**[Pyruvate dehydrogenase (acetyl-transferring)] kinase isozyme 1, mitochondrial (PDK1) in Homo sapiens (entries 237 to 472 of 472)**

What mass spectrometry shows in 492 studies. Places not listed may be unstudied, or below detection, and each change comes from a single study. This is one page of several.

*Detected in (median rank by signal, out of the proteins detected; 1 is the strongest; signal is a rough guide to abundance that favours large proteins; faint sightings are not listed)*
- SNU-C5 cells (Homo sapiens with Escherichia coli) [#4700 of 9100 (1 study)]
- neutrophils [#3500 of 5000 (1 study)]
- SUM159PT cells [#3700 of 5800 (2 studies, 3600 to 3900)]
- iPSC-derived microglia [#4000 of 6700 (2 studies, 3800 to 4300)]
- A549 cells [#4400 of 8100 (3 studies, 3700 to 5500)]
- KURAMOCHI cells [#3500 of 5100 (1 study)]
- SNU-C5 cells [#4400 of 8000 (1 study)]
- HFFF-TERT fibroblasts [#4100 of 6900 (2 studies, 3200 to 5100)]
- LS174T cells [#3900 of 6000 (1 study)]
- synovial fibroblasts [#3900 of 6000 (1 study)]
- Ewing sarcoma xenograft tumors (Homo sapiens with Mus musculus) [#3700 of 5600 (1 study)]
- HMy2.C1R cells [#4400 of 7700 (1 study)]
- MCF10A cells [#4300 of 7300 (4 studies, 4000 to 4800)]
- lymphoma cell lines [#4800 of 9100 (1 study)]
- THP-1 macrophages (Homo sapiens with Vaccinia virus) [#4300 of 7200 (1 study)]
- SEM cells [#4600 of 8100 (1 study)]
- liver metastasis [#4300 of 7000 (1 study)]
- Hep3B2.1-7 cells [#4100 of 6600 (1 study)]
- fibroblasts (Homo sapiens with human cytomegalovirus) [#4100 of 6600 (1 study)]
- PSN1 cells [#4800 of 8900 (1 study)]
- HT-29 cells [#4900 of 9100 (3 studies, 4500 to 5000)]
- A375R cells [#3800 of 5600 (1 study)]
- bone marrow mesenchymal stromal cells [#3900 of 5800 (1 study)]
- osteosarcoma cells [#4300 of 7100 (1 study)]
- DLD-1 cells [#4900 of 8900 (3 studies, 3100 to 5200)]
- induced pluripotent stem cells [#4600 of 7900 (9 studies, middle half 2900 to 4900)]
- Huh7 cells (Homo sapiens with SARS coronavirus) [#4100 of 6500 (1 study)]
- MCF-7 cells [#4500 of 7600 (7 studies, 2300 to 5200)]
- colorectal cancer organoids [#4100 of 6200 (1 study)]
- BT-20 cells [#4700 of 8100 (1 study)]
- kidney tubulointerstitium [#4300 of 6800 (1 study)]
- gastric cancer cell lines [#4500 of 7500 (1 study)]
- GSC456 glioblastoma stem cells [#4400 of 7000 (1 study)]
- KG-1a cells [#4100 of 6000 (1 study)]
- RC-K8 cells [#4700 of 7800 (1 study)]
- H460 cells [#4300 of 6500 (1 study)]
- HCCLM3 cells [#4100 of 5800 (1 study)]
- HFFF-TERT fibroblasts (Homo sapiens with Human betaherpesvirus 5) [#4700 of 7800 (1 study)]
- white matter [#4400 of 6900 (1 study)]
- glioma stem cells [#4900 of 8500 (2 studies, 4700 to 5200)]
- OV81.2 cells [#4500 of 7200 (1 study)]
- TIG-3 cells [#4400 of 6700 (1 study)]
- NCI-H1975 cells [#4800 of 7900 (1 study)]
- liver [#4200 of 6100 (3 studies, 3400 to 4300)]
- T47D cells [#4500 of 6900 (1 study)]
- SW620 cells [#4500 of 6800 (3 studies, 3600 to 5400)]
- fibroblasts (Homo sapiens with Human betaherpesvirus 5) [#4500 of 6900 (1 study)]
- fibroblasts [#4700 of 7300 (3 studies, 4500 to 5100)]
- Huh7 cells [#4900 of 7900 (6 studies, 2500 to 6100)]
- THP-1 macrophages [#4700 of 7100 (1 study)]
- CD34+ hematopoietic stem/progenitor cells [#4700 of 7000 (1 study)]
- 293T cells [#4900 of 7600 (1 study)]
- SK-MEL-28 cells [#5900 of 11000 (1 study)]
- fibroblasts (Homo sapiens with Murine respirovirus) [#4900 of 7300 (1 study)]
- 293T cells (Homo sapiens with Severe acute respiratory syndrome coronavirus 2) [#4900 of 7600 (1 study)]
- Huh7 cells (Homo sapiens with Severe acute respiratory syndrome coronavirus 2) [#5000 of 7600 (1 study)]
- NCI-H1568 cells [#4800 of 7200 (1 study)]
- cultured breast cell line [#4800 of 6900 (1 study)]
- HAP1 cells [#5000 of 7300 (6 studies, 1400 to 5800)]
- MIA PaCa-2 cells [#5100 of 7700 (2 studies, 4700 to 5500)]
- U2OS cells [#5500 of 8700 (3 studies, 5100 to 5700)]
- A375 cells [#5300 of 8000 (4 studies, 3700 to 6100)]
- HCT116 cells [#6000 of 9700 (2 studies, 4800 to 7100)]
- PANC-1 cells [#5500 of 8400 (1 study)]
- trophectoderm-like cells [#5700 of 8600 (1 study)]
- pancreatic tumor [#5700 of 8200 (2 studies, 5300 to 6100)]
- 1321N1 cells [#6600 of 11000 (1 study)]

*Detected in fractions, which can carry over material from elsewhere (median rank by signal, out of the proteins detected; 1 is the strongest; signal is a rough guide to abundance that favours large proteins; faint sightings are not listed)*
- myeloma plasma cells, cell surface [#240 of 2000 (1 study)]
- HEK293T cells, mitochondria [#560 of 2700 (1 study)]
- PC-3 cells, membranes [#770 of 4600 (1 study)]
- MM.1S cells, cell surface [#670 of 2900 (1 study)]
- SH-SY5Y cells, mitochondria [#700 of 3000 (1 study)]
- IMR-90 cells, insoluble fraction [#1300 of 7300 (1 study)]
- AMO-1 cells, cell surface [#860 of 3300 (2 studies, 810 to 900)]
- HEK293 cells, mitochondria [#1100 of 4800 (4 studies, 360 to 1700)]
- plasma cells, cell surface [#960 of 3500 (1 study)]

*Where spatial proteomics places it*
- mitochondrion [U2OS cells, NCI-H1975 cells, NCI-H2009 cells, Flp-In 293 cells, MRC-5 cells, fibroblasts, liver, HEK293 cells, SGBS adipocytes, THP-1 cells, iNeurons, iPSC-CMs]
- mitochondrial matrix [HEK293 cells, HCC827 cells, NCI-H322 cells, U251 cells]

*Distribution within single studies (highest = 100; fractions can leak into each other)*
- HCC1569 cells 100, BT-549 cells 62, LCC2 cells 49, HCC70 cells 45, down to HCC1187 cells 34
- HCC2157 cells 100, SUM185PE cells 66, BT-549 cells 43, MDA-MB-468 cells 42, down to HCC1599 cells 36
- embryoid bodies 100, embryonic stem cells 60, foreskin fibroblasts 46
- U-937 cells 100, ME-1 cells 57, HL-60 cells 29, HEL92.1.7 cells 19, down to PL-21 cells 1
- SK-MEL-1 cells 100, RPMI-7951 cells 71, SH-4 cells 48, SK-MEL-3 cells 33, down to G-361 cells 13
- COR-L24 cells 100, KYSE-270 cells 30, TT cells 22, SU.86.86 cells 6
- induced pluripotent stem cells 100, iPSC-derived endothelial cells 14
- HepG2 cells 100, PLC/PRF/5 cells 97, HuH-6 cells 91, SNU-182 cells 75, down to Hep3B cells 18
- LNCaP cells 100, RKO cells 48, Jurkat cells 47, GAMG cells 37, down to U2OS cells 1
- HepG2 cells 100, PLC/PRF/5 cells 97, Huh-6 cells 90, SNU-182 cells 75, down to Hep3B cells 18
- GIN28 cells 100, astrocytes 49, GIN8 cells 29, GIN31 cells 16
- fractions of MDA-MB-231 cells: motile vesicles 100, large extracellular vesicles 99, blebbisomes 41, small extracellular vesicles 12

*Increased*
- 22Rv1 prostate cancer cells vs benign RWPE-1 cells, both in MEM — human 22Rv1 prostate cancer cells vs human RWPE-1 benign prostate epithelial cells — 2.1× (n=3)
- riboflavin-deficient vs 1 µM riboflavin medium, 144 h — human A375 melanoma cells — 2.5× (n=5)
- adrenocortical tumour vs normal adrenal tissue — adrenal gland tissue from children — 1.6× (n=32)
- 3D culture vs 2D culture — human C3A hepatocellular carcinoma cells — 2.7× (n=3)
- differentiated cells vs stem cells — differentiated epithelial cells of human colon organoids grown in vitro vs stem cells of human colon organoids grown in vitro — 1.5× (n=3)
- cortical organoids (IDMA medium) vs undifferentiated iPSCs — 10-week cortical organoids differentiated from human induced pluripotent stem cells vs human induced pluripotent stem cells (UCLiOO017-A-1 line) — 23× (n=3)
- cortical organoids (BrainPhys medium) vs undifferentiated iPSCs — 10-week cortical organoids differentiated from human induced pluripotent stem cells vs human induced pluripotent stem cells (UCLiOO017-A-1 line) — 9.7× (n=3)
- STM METTL3 inhibitor vs DMSO — cultured human cells — 1.6× (n=4)
- rosiglitazone vs solvent control — adipocytes differentiated in culture from stromal vascular fraction cells of human subcutaneous adipose tissue — 15× (n=7)
- embryoid body differentiation vs undifferentiated stem cells — embryoid bodies differentiated from human H9 embryonic stem cells vs human H9 embryonic stem cells — 1.6× (n=3)
- polychromatophilic stage vs late basophilic stage — FACS-sorted erythroid cells from in vitro differentiation of human CD34+ hematopoietic stem and progenitor cells — 1.8× (n=4)
- gefitinib-resistant HCC827/GR vs parental HCC827 — human HCC827 lung adenocarcinoma cells — 2.7× (n=3)
- RSL3 vs vehicle (DMSO) — human HT-1080 fibrosarcoma cells — 1.4× (n=3)
- PHD2 and GSTP1 double knockout vs control — human HT29 colorectal cancer cells — 4.5× (n=3)
- 10 mM FAC vs untreated — human Huh7 hepatoma cells — 1.5× (n=4)
- 10 mM FAC with copper vs untreated — human Huh7 hepatoma cells — 1.7× (n=4)
- replicative senescent vs proliferative — NP-40-insoluble fraction of human IMR90 lung fibroblasts — 2.7× (n=4)
- replicative senescent vs proliferative, both ATP-supplemented — NP-40-insoluble fraction of human IMR90 lung fibroblasts — 2.8× (n=4)
- replicative senescent vs proliferative — NP-40-soluble fraction of human IMR90 lung fibroblasts — 2.1× (n=4)
- replicative senescent vs proliferative, both ATP-supplemented — NP-40-soluble fraction of human IMR90 lung fibroblasts — 2.2× (n=4)
- replicative senescent vs proliferative — total lysate of human IMR90 lung fibroblasts — 2.4× (n=4)
- replicative senescent vs proliferative cells — human IMR90 lung fibroblasts — 1.6× (n=4)
- replicative senescence vs proliferative cells — human IMR90 lung fibroblasts — 1.9× (n=4)
- replicative senescence vs proliferative — human IMR90 lung fibroblasts — 1.8× (n=4)
- replicative senescence vs proliferative, both treated with 8 uM Bortezomib for 4 h — human IMR90 lung fibroblasts — 1.8× (n=4)
- Ngn2-induced neurons (18 days) vs hiPSCs — human hiPSC-derived Ngn2-induced neurons vs human hiPSCs — 7.3× (n=2)
- day 8 vs day 0 of neuronal differentiation — H9 human embryonic stem cells differentiating into induced neurons by NGN2 induction — 1.4× (n=2)
- day 10 vs day 0 of neuronal differentiation — H9 human embryonic stem cells differentiating into induced neurons by NGN2 induction — 1.3× (n=2)
- FAM134A/B/C, TEX264 and CCPG1 quintuple knockout vs wild type — day-12 induced neurons derived from human H9 embryonic stem cells — 1.6× (n=3)
- CCPG1 loss added to FAM134A/B/C and TEX264 quadruple knockout (quintuple vs quadruple knockout) — day-12 induced neurons derived from human H9 embryonic stem cells — 1.4× (n=3)
- ATG12 knockout vs wild type — day-12 induced neurons derived from human H9 embryonic stem cells — 1.3× (n=3)
- 9 days of differentiation vs undifferentiated iPSCs — human iPSC-derived NGN2-induced glial-free excitatory neurons (igNeurons) differentiated from iPSCs — 2.9× (n=3)
- day 40 neurons vs undifferentiated iPSCs — human iPSC-derived NGN2-induced glial-free excitatory neurons (igNeurons) differentiated from iPSCs — 2.2× (n=3)
- day 7 of neuronal induction vs undifferentiated iPSCs — human iPSC-derived cells carrying doxycycline-inducible NGN2, cultured feeder-free — 2.9× (n=3)
- day 14 of neuronal induction vs undifferentiated iPSCs — human iPSC-derived cells carrying doxycycline-inducible NGN2, cultured feeder-free — 3.2× (n=3)
- day 60 vs day 5 of maturation, wild type — human iPSC-derived cardiomyocytes — 9.7× (n=3)
- day 60 vs day 5 of maturation, cTnC D65A mutant — human iPSC-derived cardiomyocytes — 7× (n=3)
- day 3 of neuronal differentiation vs undifferentiated iPSCs — human KOLF2.1J iPSCs differentiated into neurons in culture — 1.8× (n=5)
- day 5 vs day 0 of doxycycline-induced NGN3 differentiation — human NGN3-inducible iPSC-derived neurons (NGN3m line) differentiated in culture — 2.3× (n=3)
- day 5 vs day 3 of doxycycline-induced NGN3 differentiation — human NGN3-inducible iPSC-derived neurons (NGN3m line) differentiated in culture — 2.2× (n=3)
- PMA vs untreated, in SNORD127-inactivated cells — human K562 cells with SNORD127 gene inactivated — 2.5× (n=3)
- PMA vs untreated, in SNORD98-inactivated cells — human K562 cells with SNORD98 gene inactivated — 2.7× (n=4)
- PMA vs untreated, in SNORD91A-inactivated cells — human K562 cells with SNORD91A gene inactivated — 2.6× (n=4)
- hepatocellular carcinoma tumor vs adjacent non-tumor tissue — liver tissue from patients with hepatocellular carcinoma — 2× (n=124)
- LNCaP prostate cancer cells vs benign RWPE-1 cells, both in MEM — human LNCaP prostate cancer cells vs human RWPE-1 benign prostate epithelial cells — 7× (n=3)
- day 15 of differentiation vs day 0, wild type — human LUHMES cells differentiated towards neurons in culture — 2.8× (n=3)
- lung tumor vs normal tumor-adjacent tissue — lung tissue of non-small cell lung cancer patients — 1.7× (n=25)
- tamoxifen-resistant (TAMR) vs parental, both serum-starved and unstimulated — human MCF7 breast cancer cells — 2.2× (n=3)
- palbociclib (7 days) vs DMSO, in serum-containing medium — human MDA-MB-231 breast cancer cells — 1.3× (n=2)
- radioresistant vs parental (radiosensitive) — human MDA-MB-231 triple-negative breast cancer cells — 3× (n=3)
- metformin vs no metformin, both with IFN-gamma — human monocyte-derived macrophages — 1.9× (n=8)
- day 120 vs day 40 in hSYN1::dTomato+ neurons — hSYN1::dTomato-positive cells FACS-sorted from telencephalic organoids grown from human H9 dual reporter stem cells — 1.6× (n=3)
- PC3 prostate cancer cells vs benign RWPE-1 cells, both in MEM — human PC3 prostate cancer cells vs human RWPE-1 benign prostate epithelial cells — 2.8× (n=3)
- hypoxia (1% O2, 24 h) vs normoxia (20% O2, 24 h) — primary proximal tubular epithelial cells cultured from human kidney — 1.3× (n=3)
- STAU1 knockdown vs control — human RD embryonal rhabdomyosarcoma cells — 1.9× (n=3)
- day 18 vs day 0 of neuronal induction, 3D culture — human ReNcell neural stem cells differentiated into neurons — 1.4× (n=2)
- HFrEF without right ventricular dysfunction vs non-failing donor hearts — right ventricular myocardium of human hearts — 1.7× (n=10)
- 10 µM TBBPS vs DMSO (8 days) — in vitro differentiated human SGBS adipocytes — 1.5× (n=4)
- differentiation for 10 days vs undifferentiated, wild type — human SH-SY5Y neuroblastoma cells — 1.9× (n=3)
- 3D culture vs 2D culture — human SK-HEP-1 hepatocellular carcinoma cells — 2.7× (n=4)
- FB23-2 (8 µM, 24 h) vs DMSO — patient-derived SU-DIPGXIII diffuse midline glioma cells — quantified only in FB23-2 (n=3)
- hypoxia vs normoxia, both at pH 7.4 — human SW1222 colorectal cancer cells — 6.3× (n=3)
- hypoxia vs normoxia, both at pH 6.4 — human SW1222 colorectal cancer cells — 2.3× (n=3)
- SW620 vs SW480 cells — human SW620 colorectal adenocarcinoma cells vs human SW480 colorectal adenocarcinoma cells — 1.4× (n=3)
- MVA infection (12 h) vs mock-infected (12 h) — PMA-differentiated human THP-1 macrophages — 1.8× (n=2)
- MVA infection with cytosine arabinoside (12 h) vs mock-infected (12 h) — PMA-differentiated human THP-1 macrophages — 1.7× (n=2)
- TA shRNA knockdown vs no knockdown, both with doxycycline for 9 days — human WaGa Merkel cell carcinoma cells — 1.5× (n=3)

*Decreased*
- CR-1-31-B (10 nM, 36 h) vs DMSO — human A375 melanoma cells — 1.6× (n=4)
- gefitinib (48 h) vs untreated, both with BCL6 siRNA — human A431 epidermoid carcinoma cells — 1.3× (n=3)
- 3D culture vs 2D adherent culture, control shGFP cells — human A673 Ewing sarcoma cells — 2.6× (n=3)
- osteogenic induction for 14 days vs growth medium (day 0), mock control cells — human ASC/TERT1 adipose-derived mesenchymal stem cells carrying an empty vector — 1.7× (n=3)
- osteogenic induction for 14 days vs growth medium (day 0), control shRNA cells — human ASC/TERT1 adipose-derived mesenchymal stem cells carrying a control shRNA vector — 2.9× (n=3)
- EBV infection (2 days) vs uninfected — primary B cells isolated from human peripheral blood and cultured — 1.6× (n=3)
- 24 h after induction vs uninduced, both DMSO vehicle — chromatin fraction of human BLaER1 cells — quantified only in 0 h DMSO (n=3)
- ancestral SARS-CoV-2 (7 days) vs UV-inactivated ancestral virus — human Calu-3 lung adenocarcinoma cells — 1.5× (n=3)
- ancestral SARS-CoV-2 (7 days) vs not infected — human Calu-3 lung adenocarcinoma cells — 1.5× (n=3)
- alpha variant SARS-CoV-2 (7 days) vs not infected — human Calu-3 lung adenocarcinoma cells — 1.6× (n=3)
- IMT1 (96 h) vs untreated — cultured human cancer cells — 2.4× (n=5)
- hESC-macrophage engraftment vs no macrophages, day 3 — engineered cardiac microtissues from human embryonic stem cell-derived cardiomyocytes and fibroblasts — 2.3× (n=7)
- hESC-macrophage engraftment vs no macrophages, day 14 — engineered cardiac microtissues from human embryonic stem cell-derived cardiomyocytes and fibroblasts — 1.9× (n=9)
- colorectal cancer vs adenoma — colorectal carcinoma tissue vs colorectal adenoma tissue — 1.5× (n=30)
- chronic heat stress 39 °C for 4 days vs 37 °C, wild type — human HEK293T cells — 2.3× (n=3)
- chronic heat stress 39 °C for 4 days vs 37 °C, Hsp90α knockout — human HEK293T cells — 2.5× (n=3)
- chronic heat stress 39 °C for 4 days vs 37 °C, Hsp90β knockout — human HEK293T cells — 1.8× (n=3)
- testosterone, follistatin and myokine cocktail combined vs untreated — human embryonic stem cell-derived skeletal muscle myotubes (GENEA016 line) differentiated in culture — 1.8× (n=3)
- SARS-CoV infection (24 h) vs mock — human Huh7 hepatoma cells — 1.7× (n=3)
- SARS-CoV infection (48 h) vs mock — human Huh7 hepatoma cells — 1.6× (n=3)
- day 7 vs day 0 of differentiation — human imBMEP-A immortalized bone marrow erythroid progenitor cells — 3.2× (n=8)
- day 1 vs day 0 of neuronal differentiation — H9 human embryonic stem cells differentiating into induced neurons by NGN2 induction — 1.4× (n=2)
- lesional vs non-lesional skin of psoriasis patients — laser-microdissected inner epidermis (excluding stratum corneum) of human skin biopsies — 1.8× (n=8)
- lesional psoriasis skin vs healthy control skin — laser-microdissected inner epidermis (excluding stratum corneum) of human skin biopsies — 1.9× (n=8)
- iPSC-derived endothelial cells (day 21) vs undifferentiated iPSCs — human iPSC-derived endothelial cells vs human induced pluripotent stem cells — 5.5× (n=3)
- day 17 of differentiation vs day 0 — human induced pluripotent stem cells differentiated into keratinocytes in culture — 2.1× (n=5)
- day 7 of differentiation vs day 0 iPSCs — human Ff-I01 iPSCs differentiated into hepatocyte-like cells in 2D culture — 2.8× (n=3)
- day 9 of differentiation vs day 0 iPSCs — human Ff-I01 iPSCs differentiated into hepatocyte-like cells in 2D culture — 3.7× (n=3)
- day 11 of differentiation vs day 0 iPSCs — human Ff-I01 iPSCs differentiated into hepatocyte-like cells in 2D culture — 4.4× (n=3)
- day 13 of differentiation vs day 0 iPSCs — human Ff-I01 iPSCs differentiated into hepatocyte-like cells in 2D culture — 3.3× (n=3); this study has 2 more such comparisons
- chronic BRAF-inhibitor resistant vs parental, both DMSO-treated — human K029A melanoma cells — 1.4× (n=3)
- doxycycline-induced expanded PABPN1 (Ala16) vs vehicle — cytosolic fraction of human MB135 myoblasts with inducible PABPN1 Ala16 — 1.5× (n=3)
- TGF-β1 (10 days) vs untreated — human MCF10A cells — 1.6× (n=2)
- PLXNB2 siRNA knockdown vs control siRNA, both as clusters — human MDA-MB-231 breast cancer cells — 1.8× (n=3)
- TR-57 (150 nM, 48 h) vs DMSO vehicle — human MDA-MB-231 triple-negative breast cancer cells — 3.5× (n=11)
- wild-type COX4I1 cDNA vs empty vector — mitochondria isolated from COX4I1-knockout human MOLM-13 leukemia cells — 1.3× (n=3)
- RMC-7977 (168 h) vs DMSO — human PANC-1 pancreatic cancer cells — 1.8× (n=3)
- day 3 vs day 0 of neuronal induction, 2D culture — human ReNcell neural stem cells differentiated into neurons — 1.6× (n=2)
- 48 h after enzymatic dissociation vs undissociated monolayer — human induced pluripotent stem cell-derived retinal pigment epithelium monolayers — 1.4× (n=3)
- CTCF degradation by IAA (24 h) vs untreated — human SEM B-cell acute lymphoblastic leukemia cells carrying an auxin-inducible degron on CTCF — 1.4× (n=3)
- CTCF degradation by IAA (48 h) vs untreated — human SEM B-cell acute lymphoblastic leukemia cells carrying an auxin-inducible degron on CTCF — 1.4× (n=3)
- 10 µM TBBPA vs DMSO (8 days) — in vitro differentiated human SGBS adipocytes — 1.8× (n=4)
- retinoic acid (7 days) vs vehicle — human SH-SY5Y neuroblastoma cells — quantified only in vehicle 7 d (n=3)
- VZV infection (48 h) vs uninfected — human SK-N-BE2 neuroblastoma cells — 2× (n=12)
- VZV infection (22 h) vs uninfected — human SK-N-BE2 neuroblastoma cells — 2.4× (n=4)
- VZV infection (30 h) vs uninfected — human SK-N-BE2 neuroblastoma cells — 2.2× (n=4)
- acidic pH 6.4 vs pH 7.4, both in hypoxia — human SW1222 colorectal cancer cells — 2.4× (n=3)
- prostratin vs untreated — human U1 promonocytic cells latently infected with HIV-1 — 1.4× (n=3)
- 10 µM L41 (72 h) vs untreated — human U251 glioblastoma cells — 1.6× (n=3)
- temozolomide for 3 days vs untreated — human U251 glioblastoma cells under continuous temozolomide treatment — 1.6× (n=5)
- temozolomide for 6 days vs untreated — human U251 glioblastoma cells under continuous temozolomide treatment — 2× (n=5)
- temozolomide for 10 days vs untreated — human U251 glioblastoma cells under continuous temozolomide treatment — 1.6× (n=5)
- TBXT-inhibiting DARPin D4 vs control DARPin E3_5, both with IGFBP3 knockout — human UM-Chor1 chordoma cells expressing Cas9 — 1.5× (n=3)
- 1 nM R1881 for 28 h vs DMSO — human VCaP prostate cancer cells after 2 days in hormone-deprived medium — 1.6× (n=3)

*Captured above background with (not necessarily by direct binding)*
- wild-type (0 h) CK1α pull-down vs CK1α knockout — anti-CK1α immunoprecipitates from human cultured cells — 2.5× (n=4)
- wild-type (2 h) CK1α pull-down vs CK1α knockout — anti-CK1α immunoprecipitates from human cultured cells — 2.5× (n=4)
- wild-type GCase pull-down vs empty vector control — anti-FLAG pull-downs from human Flp-In T-REx HEK293 cells inducibly expressing V5-FLAG-tagged GCase or empty vector — 4.6× (n=2)
- E326K GCase pull-down vs empty vector control — anti-FLAG pull-downs from human Flp-In T-REx HEK293 cells inducibly expressing V5-FLAG-tagged GCase or empty vector — 4.1× (n=2)
- L444P GCase pull-down vs empty vector control — anti-FLAG pull-downs from human Flp-In T-REx HEK293 cells inducibly expressing V5-FLAG-tagged GCase or empty vector — 5.4× (n=2)
- MTS-APEX2 labelling pull-down vs negative control — streptavidin pull-downs of biotin-labelled proteins from human HEK293 cells expressing mitochondrial matrix-targeted APEX2 — 22× (n=3)
- anti-TOMM20 antibody vs control IgG — antibody-guided proximity-labeling pull-downs from human HEK293T cells — 4.7× (n=3)
- lysosomal APEX2 (LAMP1) vs cytosolic APEX2 (NES) — streptavidin pull-downs of APEX2-biotinylated proteins from human HEK293T cells — 2.8× (n=3)
- HA-FBXO31(ΔF-box, D334N) pull-down vs no-bait control, untreated cells — anti-HA pull-downs from FBXO31-knockout human HEK293T cells expressing HA-FBXO31(ΔF-box, D334N) vs FBXO31-knockout human HEK293T cells without HA-tagged bait, anti-HA pull-downs — quantified only in D334N IP (n=3)
- EPHA2-BirA*-FLAG BioID vs YFP-BirA*-FLAG control — streptavidin pull-downs from human HEK293 T-REx cells expressing BirA*-FLAG fusions, induced with tetracycline and treated with biotin — 6.2× (n=3)
- Cav-1 pull-down vs IgG isotype control pull-down — anti-Cav-1 pull-downs from human XG-21 myeloma cells vs anti-IgG isotype control pull-downs from human XG-21 myeloma cells — 2.8× (n=5)

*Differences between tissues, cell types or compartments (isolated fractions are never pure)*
- immune-enriched vs tumor-enriched cellular neighborhood — archival FFPE triple-negative breast cancer tissue, laser-microdissected cellular neighborhoods — 1.9× lower (n=4)
- membrane/organelle fraction vs cytosol, resting cells — Homo sapiens CD4+ T cells — 3.5× higher (n=3)
- cultured fibroblasts vs cultured keratinocytes — Homo sapiens — 2.9× higher (n=5)
- FOXJ1-positive vs FOXJ1-negative epithelium — laser-microdissected epithelial cells from human fallopian tube lesions and high-grade serous carcinoma — 1.7× lower (n=25)
- foreskin fibroblasts vs H9 embryonic stem cells — Homo sapiens — 1.3× lower (n=3)
- HepG2 cells vs PH5CH hepatocytes — Homo sapiens — 4.9× higher (n=3)
- neurites vs somata, wild-type ZNF804A — Homo sapiens iPSC-derived cortical neurons — 1.6× lower (n=5)
- MoVes vs small EVs — extracellular vesicles from human MDA-MB-231 breast cancer cells — 8.8× higher (n=3)
- hSYN1::dTomato+ neurons vs SOX2::EGFP+ progenitors at day 90 — Homo sapiens — 1.3× higher (n=3)
- hSYN1::dTomato+ neurons vs SOX2::EGFP+ progenitors at day 120 — Homo sapiens — 2.4× higher (n=3)
- ductal organoids vs exocrine tissue — Homo sapiens — 2.5× higher (n=2)
- skull vs pelvis — Homo sapiens — 1.6× higher (n=15)

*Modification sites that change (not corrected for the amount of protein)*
- Y403 phosphotyrosine (Q15118): CRP-XL (10 µg/ml, 5 min) vs resting — washed blood platelets from healthy adult volunteers — 1.8× lower (n=5)
- Y49 phosphotyrosine (Q15118): CRP-XL (10 µg/ml, 5 min) vs resting — washed blood platelets from healthy adult volunteers — 1.6× lower (n=5)